# PF3D7_0305200, GRIP and coiled-coil domain-containing protein in Plasmodium falciparum [O97237]

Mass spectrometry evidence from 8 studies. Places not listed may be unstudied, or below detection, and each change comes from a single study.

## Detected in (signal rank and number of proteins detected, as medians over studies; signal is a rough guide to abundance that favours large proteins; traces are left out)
• cultured cells [#970 of 3800 (2 studies)]
• asexual blood stage (Plasmodium falciparum with Homo sapiens) [#1800 of 5900 (1 study)]
• cultured cells (Plasmodium falciparum with Homo sapiens) [#1300 of 2600 (1 study)]
• gametocytes [#1800 of 3300 (2 studies, 1500 to 2100)]

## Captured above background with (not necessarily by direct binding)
• rapalog vs no rapalog (C-terminal miniTurbo) [streptavidin pull-downs from asynchronous blood-stage Plasmodium falciparum parasites with endogenously tagged AP1 mu subunit and C-terminally fused miniTurbo]: 2.7× (n=2)
• rapalog vs no rapalog (N-terminal miniTurbo) [streptavidin pull-downs from asynchronous blood-stage Plasmodium falciparum parasites with endogenously tagged AP1 mu subunit and N-terminally fused miniTurbo]: 3.9× (n=2)
• rapalog vs no rapalog (C-terminal miniTurbo) [streptavidin pull-downs from asynchronous blood-stage Plasmodium falciparum parasites with endogenously tagged AP4 mu subunit and C-terminally fused miniTurbo]: 2.5× (n=2)
• rapalog vs no rapalog (N-terminal miniTurbo) [streptavidin pull-downs from asynchronous blood-stage Plasmodium falciparum parasites with endogenously tagged AP4 mu subunit and N-terminally fused miniTurbo]: 3.7× (n=2)
• PhIL1-BirA-GFP with biotin vs wild-type 3D7 with biotin [streptavidin pull-downs from Plasmodium falciparum PfPhIL1-BirA-GFP blood-stage parasites vs streptavidin pull-downs from Plasmodium falciparum 3D7 blood-stage parasites]: 7.3× (n=2)
• PfSAMS-GFP-BirA pull-down vs wild-type NF54 control pull-down [streptavidin pull-downs from schizont-stage Plasmodium falciparum NF54 parasites cultured in human erythrocytes]: quantified only in PfSAMS BioID (n=3)